Solute carrier family 35 member F6 (SLC35F6) in Homo sapiens (entries 1 to 216 of 433)

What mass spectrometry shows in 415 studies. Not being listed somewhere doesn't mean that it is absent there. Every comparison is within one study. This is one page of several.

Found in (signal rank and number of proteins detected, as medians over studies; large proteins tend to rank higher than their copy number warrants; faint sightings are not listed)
IMR-90 cells; no. 250 of 7500 (1 study)
hepatocyte-like cells; no. 350 of 3300 (1 study)
induced hepatocytes; no. 490 of 5900 (1 study)
differentiated neural progenitor cells; no. 730 of 5900 (1 study)
KCNR cells; no. 900 of 8700 (1 study)
MAST109 cells; no. 940 of 8700 (1 study)
hepatic stellate cells; no. 1000 of 6400 (1 study)
Mast97 cells; no. 1300 of 8700 (1 study)
microglia; no. 1300 of 7200 (1 study)
A549-ACE2 cells (Homo sapiens with Severe acute respiratory syndrome-related coronavirus); no. 1200 of 5700 (1 study)
amniotic fluid cells; no. 910 of 2700 (1 study)
cultured adipocytes; no. 1400 of 6000 (1 study)
WI-38 cells; no. 930 of 2500 (1 study)
CuFi-5 cells; no. 1200 of 3700 (1 study)
cytotrophoblast progenitor cells; no. 1100 of 2900 (1 study)
iPSC-derived microglia; no. 1500 of 5000 (2 studies, 1300 to 1600)
iPSC-derived macrophages; no. 1500 of 5300 (3 studies, 1100 to 3400)
valve interstitial cells; no. 1900 of 7600 (1 study)
liver sinusoidal endothelial cells; no. 1800 of 6800 (1 study)
SK-OV-3 cells; no. 1600 of 4800 (1 study)
MCF10A cells; no. 1900 of 6800 (4 studies, 150 to 3300)
3D bone model; no. 1400 of 3300 (1 study)
BxPC-3 cells; no. 1400 of 3400 (2 studies, 1300 to 1500)
NCI-H2030 cells; no. 1900 of 6200 (1 study)
BE(2)-C cells; no. 2100 of 7400 (1 study)
choroid plexus organoids; no. 2000 of 6300 (1 study)
VCaP cells; no. 2100 of 6300 (2 studies, 1400 to 2700)
CD4+ CAR-T cells; no. 1900 of 5100 (1 study)
N/TERT-1 keratinocytes; no. 2200 of 6900 (1 study)
iPSC-derived astrocytes; no. 2200 of 6800 (4 studies, 1800 to 3900)
SKOV3-IP1 cells; no. 2100 of 6300 (1 study)
A431 cells; no. 2400 of 7900 (1 study)
lung microvascular endothelial cells; no. 1800 of 4600 (1 study)
EBC-1 cells; no. 2300 of 7100 (1 study)
thoracic aorta; no. 2300 of 6800 (1 study)
monocyte-derived macrophages; no. 2100 of 5700 (5 studies, 380 to 4200)
cardiac endothelial cells; no. 2600 of 8400 (1 study)
HFF-1 cells (Homo sapiens with Monkeypox virus); no. 1600 of 3000 (1 study)
BLM cells; no. 2500 of 7700 (1 study)
BT-549 cells; no. 2100 of 5200 (2 studies, 1600 to 2500)
bronchial epithelial cells (Homo sapiens with Severe acute respiratory syndrome-related coronavirus); no. 2100 of 5400 (1 study)
limbal epithelial stem cells; no. 1900 of 4100 (1 study)
SK-MEL-147 cells; no. 2600 of 8000 (1 study)
SiHa cells (Homo sapiens with Human papillomavirus type 16); no. 1800 of 3900 (1 study)
NCI-H1975 cells; no. 2600 of 7900 (1 study)
skin fibroblasts; no. 2100 of 5100 (4 studies, 1200 to 2600)
patient-derived tumoroids; no. 2400 of 6600 (1 study)
bronchial epithelial cells (Homo sapiens with Severe acute respiratory syndrome coronavirus 2); no. 2200 of 5400 (1 study)
blood outgrowth endothelial cells; no. 2700 of 8300 (1 study)
A549-ACE2 cells (Homo sapiens with Severe acute respiratory syndrome coronavirus 2); no. 2400 of 6000 (2 studies, 1100 to 3600)
liver spheroids; no. 2300 of 5900 (1 study)
Flp-In T-REx 293 cells; no. 2800 of 8300 (1 study)
astrocytes; no. 2300 of 5600 (1 study)
epidermal keratinocytes; no. 1800 of 3400 (2 studies, 1500 to 2000)
A549-ACE2 cells; no. 2400 of 6000 (2 studies, 1200 to 3500)
SaOS-2 cells; no. 2600 of 7000 (1 study)
skin; no. 2000 of 4300 (2 studies, 1900 to 2200)
MV4-11 cells; no. 2500 of 6600 (2 studies, 1700 to 3300)
SK-MEL-28 cells; no. 3200 of 11000 (1 study)
Caki-2 cells; no. 1800 of 3300 (1 study)
keratinocytes; no. 2000 of 4000 (5 studies, 1400 to 2300)
hepatic progenitor cells; no. 1800 of 3400 (1 study)
PEO1 cells; no. 2500 of 6300 (1 study)
iPSC-derived cortical neurons; no. 2200 of 4600 (1 study)
glioblastoma primary cells; no. 1800 of 3200 (1 study)
A549 cells; no. 2800 of 7300 (15 studies, middle half 2000 to 3600)
CD8+ T cell clones; no. 1700 of 2800 (1 study)
hepatocyte spheroids; no. 2000 of 3700 (1 study)
intracellular in epithelial cells (Pseudomonas aeruginosa with Homo sapiens); no. 2100 of 4200 (1 study)
fibroblasts; no. 2600 of 6100 (2 studies, 2400 to 2700)
patient-derived glioblastoma cells; no. 2100 of 4100 (1 study)
myoblasts (Homo sapiens with Zika virus); no. 1900 of 3300 (1 study)
trophectoderm-like cells; no. 3100 of 8600 (1 study)
kidney endothelial cells; no. 3100 of 8500 (1 study)
liver endothelial cells; no. 3100 of 8400 (1 study)
kidney tubular epithelial cells; no. 3200 of 9200 (1 study)
astrocytes (Homo sapiens with Severe acute respiratory syndrome coronavirus 2); no. 2500 of 5600 (1 study)
astrocytes (Homo sapiens with Human immunodeficiency virus 1 with Severe acute respiratory syndrome coronavirus 2); no. 2500 of 5600 (1 study)
A549 cells (Homo sapiens with Severe acute respiratory syndrome coronavirus 2); no. 2500 of 5500 (2 studies, 990 to 4100)
kidney cortex; no. 2400 of 4600 (2 studies, 1900 to 2800)
SGBS preadipocytes; no. 1800 of 2600 (1 study)
lung endothelial cells; no. 3200 of 8500 (1 study)
LPS141 cells; no. 2800 of 6600 (1 study)
bronchial epithelial cells; no. 2400 of 4600 (2 studies, 2300 to 2400)
monocytes (Homo sapiens with Zika virus); no. 1900 of 2800 (1 study)
myoblasts; no. 2000 of 3400 (1 study)
dermal fibroblasts; no. 2400 of 4500 (6 studies, 770 to 3500)
SEM cells; no. 3200 of 8100 (1 study)
coronary artery smooth muscle cells; no. 2100 of 3600 (2 studies, 1700 to 2600)
pericytes; no. 2900 of 6500 (1 study)
craniopharyngioma; no. 2600 of 5300 (1 study)
monocytes; no. 2300 of 3900 (1 study)
cultured cancer cells; no. 3300 of 8300 (1 study)
LGG275 astrocytoma cells; no. 2700 of 5300 (1 study)
proximal tubular epithelial cells; no. 2900 of 6400 (1 study)
granulosa cells; no. 2500 of 4600 (1 study)
OE33 cells; no. 2700 of 5500 (1 study)
foreskin fibroblasts; no. 3200 of 7200 (1 study)
retinal pigment epithelium; no. 3200 of 7100 (1 study)
U2OS cells; no. 3100 of 6700 (6 studies, 2200 to 6000)
Ramos cells; no. 3100 of 6800 (1 study)
mesenchymal stem cells; no. 2700 of 5100 (4 studies, 1800 to 4600)
pancreas; no. 3000 of 6200 (1 study)
THP-1 macrophages; no. 2800 of 5500 (3 studies, 2700 to 3700)
bone marrow mesenchymal stromal cells; no. 2700 of 4800 (2 studies, 1800 to 3600)
aortic endothelial cells; no. 3000 of 6100 (2 studies, 2300 to 3800)
SUM159PT cells; no. 2900 of 5500 (1 study)
hepatocytes; no. 2500 of 4300 (4 studies, 2400 to 2700)
olfactory mucosa; no. 2200 of 3300 (1 study)
SK-HEP-1 cells; no. 2300 of 3600 (1 study)
HaCaT cells; no. 3700 of 9000 (2 studies, 3600 to 3800)
LNCaP cells; no. 2800 of 5000 (2 studies, 2400 to 3100)
placenta barrier model; no. 3300 of 7000 (1 study)
macrophages; no. 2400 of 3600 (2 studies, 2300 to 2400)
451Lu cells; no. 2500 of 4000 (1 study)
iPSC-derived astrocytes (Homo sapiens with JC polyomavirus); no. 3500 of 7600 (1 study)
breast tumor; no. 3300 of 6700 (1 study)
synovial fibroblasts; no. 3100 of 6000 (1 study)
K562 cells; no. 3500 of 7300 (9 studies, middle half 2300 to 4900)
brain endothelial cells; no. 3800 of 8500 (1 study)
hippocampus; no. 3000 of 5300 (1 study)
HepG2 cells; no. 3300 of 6400 (8 studies, middle half 2200 to 4500)
293T cells (Homo sapiens with Severe acute respiratory syndrome coronavirus 2); no. 3600 of 7600 (1 study)
neural stem cells; no. 3700 of 8400 (2 studies, 2200 to 5300)
DLD-1 cells; no. 4000 of 9300 (2 studies, 2100 to 5800)
jejunal enteroids; no. 3400 of 6700 (1 study)
pericytes (Homo sapiens with Severe acute respiratory syndrome coronavirus 2); no. 3300 of 6500 (1 study)
HT-1080 cells; no. 3900 of 8900 (1 study)
293T cells; no. 3600 of 7600 (1 study)
perirhinal cortex; no. 2900 of 4900 (1 study)
Ewing sarcoma cells; no. 3600 of 7300 (1 study)
telencephalic organoids; no. 3200 of 5900 (1 study)
Huh7 cells (Homo sapiens with Severe acute respiratory syndrome coronavirus 2); no. 3700 of 7600 (1 study)
HFF-1 cells; no. 3300 of 6000 (2 studies, 1600 to 5000)
pericytes (Homo sapiens with Human immunodeficiency virus 1 with Severe acute respiratory syndrome coronavirus 2); no. 3400 of 6500 (1 study)
MDA-MB-231 cells; no. 3500 of 7000 (7 studies, 3100 to 5100)
liver; no. 2900 of 4900 (5 studies, 2200 to 4800)
GSC456 glioblastoma stem cells; no. 3500 of 7000 (1 study)
RKO cells; no. 3600 of 7300 (2 studies, 2700 to 4500)
ovarian carcinoma; no. 2800 of 4400 (1 study)
HSMM-C3 cells; no. 2700 of 4100 (1 study)
DKFZ-BT40 cells; no. 3200 of 5600 (1 study)
Calu-3 cells; no. 3700 of 7400 (2 studies, 3400 to 3900)
prostate cancer cells; no. 3900 of 8400 (2 studies, 2600 to 5200)
neuroblastoma cells; no. 2700 of 3800 (1 study)
HEK293 cells; no. 3700 of 7200 (18 studies, middle half 2600 to 4900)
Calu-3 cells (Homo sapiens with Severe acute respiratory syndrome coronavirus 2); no. 3700 of 7500 (2 studies, 3500 to 4000)
jejunal enterocytes; no. 3400 of 6200 (1 study)
LM3 cells; no. 3200 of 5300 (1 study)
RCC4 cells; no. 3500 of 6300 (1 study)
MIA PaCa-2 cells; no. 3500 of 6500 (6 studies, 2200 to 4500)
melanoma cells; no. 3400 of 6100 (2 studies, 2300 to 4600)
endothelial colony forming cells; no. 4000 of 8300 (1 study)
CA1 region of hippocampus; no. 3200 of 5300 (1 study)
cholangiocytes; no. 3800 of 7500 (1 study)
MEG-01 cells; no. 3800 of 7300 (2 studies, 3700 to 3900)
A549 cells (Homo sapiens with Human adenovirus C serotype 5); no. 3300 of 5600 (1 study)
cerebral organoids; no. 3500 of 6100 (1 study)
LX-2 cells; no. 3800 of 7300 (2 studies, 3000 to 4700)
kidney tubules; no. 3200 of 5000 (1 study)
K029A cells; no. 3600 of 6600 (1 study)
cortical organoids; no. 3100 of 4900 (2 studies, 3000 to 3300)
pancreatic islets; no. 3800 of 6900 (1 study)
Capan-2 cells; no. 3200 of 4900 (1 study)
HPAF-II cells; no. 3200 of 4900 (1 study)
LS1034 cells; no. 4000 of 7900 (1 study)
T47D cells; no. 3800 of 6900 (1 study)
ovarian tumor; no. 3900 of 7300 (3 studies, 3200 to 4400)
MDA-MB-468 cells; no. 3800 of 7000 (2 studies, 2200 to 5500)
SH-SY5Y cells; no. 4200 of 8400 (5 studies, 1200 to 6500)
interventricular septum; no. 3400 of 5400 (1 study)
entorhinal cortex; no. 3200 of 4800 (1 study)
RD cells; no. 4100 of 7700 (2 studies, 3300 to 4800)
bronchoalveolar lavage fluid; no. 3100 of 4600 (1 study)
SW480 cells; no. 4200 of 8200 (4 studies, 2500 to 5600)
lung adenocarcinoma cells; no. 3900 of 7100 (2 studies, 3600 to 4200)
A549-hACE2 cells; no. 3800 of 6700 (1 study)
Kasumi-1 cells; no. 3100 of 4500 (1 study)
HFFF2 cells; no. 3800 of 6700 (1 study)
U251 cells; no. 3800 of 6500 (2 studies, 3400 to 4100)
SK-MEL-2 cells; no. 3800 of 6600 (1 study)
A375 cells; no. 3600 of 5900 (4 studies, 2500 to 4300)
OV231 cells; no. 4000 of 7200 (1 study)
PC-3 cells; no. 4100 of 7500 (5 studies, 2000 to 5300)
SNU-C5 cells; no. 4200 of 8000 (1 study)
Caco-2 cells (Homo sapiens with Severe acute respiratory syndrome coronavirus 2); no. 3800 of 6300 (2 studies, 3600 to 3900)
skin tumor; no. 3800 of 6500 (1 study)
SK-N-BE(2)-C cells; no. 3200 of 4700 (1 study)
Caco-2 cells; no. 4100 of 7400 (1 study)
WM239A cells; no. 4000 of 7200 (1 study)
HUVEC; no. 4500 of 8900 (2 studies, 3600 to 5400)
iPSC-derived retinal pigment epithelium; no. 4100 of 7600 (1 study)
NB1 cells; no. 4400 of 8300 (2 studies, 4300 to 4400)
A549-hACE2 cells (Homo sapiens with Severe acute respiratory syndrome coronavirus 2); no. 3900 of 6700 (1 study)
cardiac organoids; no. 3900 of 6600 (1 study)
articular chondrocytes; no. 4100 of 7200 (1 study)
SNU-C5 cells (Homo sapiens with Escherichia coli); no. 4600 of 9100 (1 study)
ovarian clear cell carcinoma cells; no. 3800 of 6100 (1 study)
MCF7 cells; no. 4000 of 7000 (12 studies, middle half 2700 to 4500)
Huh7 cells; no. 4100 of 7300 (6 studies, 1100 to 7400)
HEK293T cells; no. 3800 of 6200 (5 studies, 3000 to 5800)
LS180 cells; no. 5100 of 11000 (1 study)
induced pluripotent stem cells; no. 4300 of 7900 (2 studies, 2400 to 6200)
HPNE cells; no. 3400 of 4900 (1 study)
KG-1 cells; no. 3800 of 6000 (1 study)
exocrine pancreas parenchyma; no. 3800 of 5900 (1 study)
A-498 cells; no. 4300 of 7400 (1 study)
H460 cells; no. 4000 of 6500 (1 study)
pancreatic neuroendocrine neoplasm; no. 4200 of 7000 (1 study)
lung; no. 5000 of 9800 (2 studies, 4000 to 6000)
SW620 cells; no. 4300 of 7200 (2 studies, 4200 to 4300)
GAMG cells; no. 4300 of 7400 (1 study)
prostate cancer organoids; no. 4300 of 7100 (1 study)
tumor pericytes; no. 3800 of 5600 (1 study)
DKFZ-BT66 cells; no. 3900 of 5700 (1 study)
Huh7 cells (Homo sapiens with MERS coronavirus); no. 4200 of 6900 (1 study)